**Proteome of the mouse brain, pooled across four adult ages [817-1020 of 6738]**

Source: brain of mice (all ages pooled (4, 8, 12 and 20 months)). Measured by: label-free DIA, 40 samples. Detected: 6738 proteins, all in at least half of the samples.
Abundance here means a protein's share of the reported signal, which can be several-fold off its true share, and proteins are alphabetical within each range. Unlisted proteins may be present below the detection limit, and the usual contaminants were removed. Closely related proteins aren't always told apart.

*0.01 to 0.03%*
- Aars1 (Alanine--tRNA ligase, cytoplasmic)
- Abhd10 (Palmitoyl-protein thioesterase ABHD10, mitochondrial)
- Abi1 (Abl interactor 1)
- Abi2 (Abl interactor 2)
- Acaa2 (3-ketoacyl-CoA thiolase, mitochondrial)
- Acat2 (Acetyl-CoA acetyltransferase, cytosolic)
- Acsbg1 (Long-chain-fatty-acid--CoA ligase ACSBG1)
- Actr1a (Alpha-centractin)
- Acyp1 (Acylphosphatase-1)
- Adam22 (Disintegrin and metalloproteinase domain-containing protein 22)
- Add3 (Gamma-adducin)
- Ahcy (Adenosylhomocysteinase)
- Ahcyl2 (Putative adenosylhomocysteinase 3)
- Ahsa1 (Activator of 90 kDa heat shock protein ATPase homolog 1)
- Akr1a1 (Aldo-keto reductase family 1 member A1)
- Alcam (CD166 antigen)
- Aldh1a1 (Aldehyde dehydrogenase 1A1)
- Aldh7a1 (Alpha-aminoadipic semialdehyde dehydrogenase)
- Anxa7 (Annexin A7)
- Ap3b2 (AP-3 complex subunit beta-2)
- Arf5 (ADP-ribosylation factor 5)
- Arf6 (ADP-ribosylation factor 6)
- Arhgap1 (Rho GTPase-activating protein 1)
- Arl8b (ADP-ribosylation factor-like protein 8B)
- Arpc5 (Actin-related protein 2/3 complex subunit 5)
- Ass1 (Argininosuccinate synthase)
- Atox1 (Copper transport protein ATOX1)
- Atp11b (Phospholipid-transporting ATPase IF)
- Atp12a (Potassium-transporting ATPase alpha chain 2)
- Atp2b4 (Plasma membrane calcium-transporting ATPase 4)
- Atp6v1g1 (V-type proton ATPase subunit G 1)
- Baiap2 (BAR/IMD domain-containing adapter protein 2)
- Banf1 (Barrier-to-autointegration factor)
- Bcat1 (Branched-chain-amino-acid aminotransferase, cytosolic)
- Blmh (Bleomycin hydrolase)
- Btf3l4 (Transcription factor BTF3 homolog 4)
- Ca8 (Carbonic anhydrase-related protein)
- Cacna2d1 (Voltage-dependent calcium channel subunit alpha-2/delta-1)
- Cadm1 (Cell adhesion molecule 1)
- Camk2d (Calcium/calmodulin-dependent protein kinase type II subunit delta)
- Camk2g (Calcium/calmodulin-dependent protein kinase type II subunit gamma)
- Cd82 (CD82 antigen)
- Cdk5 (Cyclin-dependent kinase 5)
- Cds2 (Phosphatidate cytidylyltransferase 2)
- Celf2 (CUGBP Elav-like family member 2)
- Coro1b (Coronin-1B)
- Coro1c (Coronin-1C)
- Cracdl (Capping protein-inhibiting regulator of actin-like)
- Cse1l (Exportin-2)
- Csnk2a1 (Casein kinase II subunit alpha)
- Csnk2b (Casein kinase II subunit beta)
- Cst3 (Cystatin-C)
- Ctnna2 (Catenin alpha-2)
- Cyb5r3 (NADH-cytochrome b5 reductase 3)
- Cyp46a1 (Cholesterol 24-hydroxylase)
- Dlg2 (Disks large homolog 2)
- Dmxl2 (DmX-like protein 2)
- Dnajc6 (Auxilin)
- Dtd1 (D-aminoacyl-tRNA deacylase 1)
- Eif3l (Eukaryotic translation initiation factor 3 subunit L)
- Eif4b (Eukaryotic translation initiation factor 4B)
- Elavl1 (ELAV-like protein 1)
- Elob (Elongin-B)
- Emc4 (ER membrane protein complex subunit 4)
- Epdr1 (Mammalian ependymin-related protein 1)
- Ephb6 (Ephrin type-B receptor 6)
- Ewsr1 (RNA-binding protein EWS)
- Fam162a (Protein FAM162A)
- Fis1 (Mitochondrial fission 1 protein)
- Flot1 (Flotillin-1)
- Fmnl1 (Formin-like protein 1)
- Fyn (Tyrosine-protein kinase Fyn)
- G6pdx (Glucose-6-phosphate 1-dehydrogenase X)
- Gabra1 (Gamma-aminobutyric acid receptor subunit alpha-1)
- Gap43 (Neuromodulin)
- Gdap1 (Ganglioside-induced differentiation-associated protein 1)
- Glod4 (Glyoxalase domain-containing protein 4)
- Gnas (Guanine nucleotide-binding protein G(s) subunit alpha isoforms short)
- Gpcpd1 (Glycerophosphocholine phosphodiesterase GPCPD1)
- Gprin1 (G protein-regulated inducer of neurite outgrowth 1)
- Grm3 (Metabotropic glutamate receptor 3)
- Gsk3b (Glycogen synthase kinase-3 beta)
- H1-5 (Histone H1.5)
- Hacd3 (Very-long-chain (3R)-3-hydroxyacyl-CoA dehydratase 3)
- Hadh (Hydroxyacyl-coenzyme A dehydrogenase, mitochondrial)
- Hagh (Hydroxyacylglutathione hydrolase, mitochondrial)
- Hibadh (3-hydroxyisobutyrate dehydrogenase, mitochondrial)
- Hnrnpr (Heterogeneous nuclear ribonucleoprotein R)
- Homer1 (Homer protein homolog 1)
- Hsbp1 (Heat shock factor-binding protein 1)
- Hsd17b4 (Peroxisomal multifunctional enzyme type 2)
- Icam5 (Intercellular adhesion molecule 5)
- Idh1 (Isocitrate dehydrogenase [NADP] cytoplasmic)
- Inpp1 (Inositol polyphosphate 1-phosphatase)
- Iqsec2 (IQ motif and SEC7 domain-containing protein 2)
- Kctd16 (BTB/POZ domain-containing protein KCTD16)
- Khsrp (Far upstream element-binding protein 2)
- Kiaa0513 (Uncharacterized protein KIAA0513)
- Kif5c (Kinesin heavy chain isoform 5C)
- Lancl1 (Glutathione S-transferase LANCL1)
- Lgi3 (Leucine-rich repeat LGI family member 3)
- Lin7c (Protein lin-7 homolog C)
- Lingo1 (Leucine-rich repeat and immunoglobulin-like domain-containing nogo receptor-interacting protein 1)
- Lxn (Latexin)
- Lynx1 (Ly-6/neurotoxin-like protein 1)
- Maoa (Amine oxidase [flavin-containing] A)
- Maob (Amine oxidase [flavin-containing] B)
- Mapk3 (Mitogen-activated protein kinase 3)
- Mapre2 (Microtubule-associated protein RP/EB family member 2)
- Mcu (Calcium uniporter protein, mitochondrial)
- Mfn2 (Mitofusin-2)
- Mocs3 (Adenylyltransferase and sulfurtransferase MOCS3)
- Mpp2 (MAGUK p55 subfamily member 2)
- Mt3 (Metallothionein-3)
- Mtarc2 (Mitochondrial amidoxime reducing component 2)
- Mtch1 (Mitochondrial carrier homolog 1)
- Mtnd4 (NADH-ubiquinone oxidoreductase chain 4)
- Naca (Nascent polypeptide-associated complex subunit alpha, muscle-specific form)
- Nars1 (Asparagine--tRNA ligase, cytoplasmic)
- Ncam2 (Neural cell adhesion molecule 2)
- Ncl (Nucleolin)
- Ndufb7 (NADH dehydrogenase [ubiquinone] 1 beta subcomplex subunit 7)
- Ndufs6 (NADH dehydrogenase [ubiquinone] iron-sulfur protein 6, mitochondrial)
- Nt5c (5'(3')-deoxyribonucleotidase, cytosolic type)
- Opa1 (Dynamin-like GTPase OPA1, mitochondrial)
- Opalin (Opalin)
- Oxr1 (Oxidation resistance protein 1)
- Pck2 (Phosphoenolpyruvate carboxykinase [GTP], mitochondrial)
- Pclo (Protein piccolo)
- Pdia6 (Protein disulfide-isomerase A6)
- Pgd (6-phosphogluconate dehydrogenase, decarboxylating)
- Pgm2l1 (Glucose 1,6-bisphosphate synthase)
- Pin1 (Peptidyl-prolyl cis-trans isomerase NIMA-interacting 1)
- Plpp3 (Phospholipid phosphatase 3)
- Ppa1 (Inorganic pyrophosphatase)
- Ppib (Peptidyl-prolyl cis-trans isomerase B)
- Ppm1e (Protein phosphatase 1E)
- Ppme1 (Protein phosphatase methylesterase 1)
- Ppp1r7 (Protein phosphatase 1 regulatory subunit 7)
- Prkar2a (cAMP-dependent protein kinase type II-alpha regulatory subunit)
- Prpf19 (Pre-mRNA-processing factor 19)
- Prps1 (Ribose-phosphate pyrophosphokinase 1)
- Psma2 (Proteasome subunit alpha type-2)
- Psma7 (Proteasome subunit alpha type-7)
- Psmb5 (Proteasome subunit beta type-5)
- Psmb6 (Proteasome subunit beta type-6)
- Purb (Transcriptional regulator protein Pur-beta)
- Rab3b (Ras-related protein Rab-3B)
- Rab8a (Ras-related protein Rab-8A)
- Rap2b (Ras-related protein Rap-2b)
- Reep5 (Receptor expression-enhancing protein 5)
- Rpl10 (Large ribosomal subunit protein uL16)
- Rpl15 (Large ribosomal subunit protein eL15)
- Rpl17 (Large ribosomal subunit protein uL22)
- Rpl19 (Large ribosomal subunit protein eL19)
- Rpl23 (Large ribosomal subunit protein uL14)
- Rpl23a (Large ribosomal subunit protein uL23)
- Rpl26 (Large ribosomal subunit protein uL24)
- Rpl27 (Large ribosomal subunit protein eL27)
- Rpl28 (Large ribosomal subunit protein eL28)
- Rpl35 (Large ribosomal subunit protein uL29)
- Rpl5 (Large ribosomal subunit protein uL18)
- Rpl7 (Large ribosomal subunit protein uL30)
- Rpl9 (Large ribosomal subunit protein uL6)
- Rplp1 (Large ribosomal subunit protein P1)
- Rps10 (Small ribosomal subunit protein eS10)
- Rps11 (Small ribosomal subunit protein uS17)
- Rps14 (Small ribosomal subunit protein uS11)
- Rps19 (Small ribosomal subunit protein eS19)
- Rps2 (Small ribosomal subunit protein uS5)
- Rps27 (Small ribosomal subunit protein eS27)
- Sar1b (Small COPII coat GTPase SAR1B)
- Sars1 (Serine--tRNA ligase, cytoplasmic)
- Sdhc (Succinate dehydrogenase cytochrome b560 subunit, mitochondrial)
- Sgip1 (SH3-containing GRB2-like protein 3-interacting protein 1)
- Sgta (Small glutamine-rich tetratricopeptide repeat-containing protein alpha)
- Slc12a2 (Solute carrier family 12 member 2)
- Slc44a1 (Choline transporter-like protein 1)
- Smchd1 (Structural maintenance of chromosomes flexible hinge domain-containing protein 1)
- Snrpb (Small nuclear ribonucleoprotein-associated protein B)
- Snrpe (Small nuclear ribonucleoprotein E)
- Sos1 (Son of sevenless homolog 1)
- Spr (Sepiapterin reductase)
- Sri (Sorcin)
- Ssb (Lupus La protein homolog)
- Syncrip (Heterogeneous nuclear ribonucleoprotein Q)
- Synpo (Synaptopodin)
- Synpr (Synaptoporin)
- Tardbp (TAR DNA-binding protein 43)
- Thop1 (Thimet oligopeptidase)
- Timm13 (Mitochondrial import inner membrane translocase subunit Tim13)
- Timm8a1 (Mitochondrial import inner membrane translocase subunit Tim8 A)
- Tomm20 (Mitochondrial import receptor subunit TOM20 homolog)
- Tpt1 (Translationally-controlled tumor protein)
- Ttyh1 (Protein tweety homolog 1)
- Tubal3 (Tubulin alpha chain-like 3)
- Txnl1 (Thioredoxin-like protein 1)
- Ube2l3 (Ubiquitin-conjugating enzyme E2 L3)
- Ubqln2 (Ubiquilin-2)
- Ubr4 (E3 ubiquitin-protein ligase UBR4)
- Ufm1 (Ubiquitin-fold modifier 1)
- Wars1 (Tryptophan--tRNA ligase, cytoplasmic)
- Wasf1 (Actin-binding protein WASF1)
- Wdr7 (WD repeat-containing protein 7)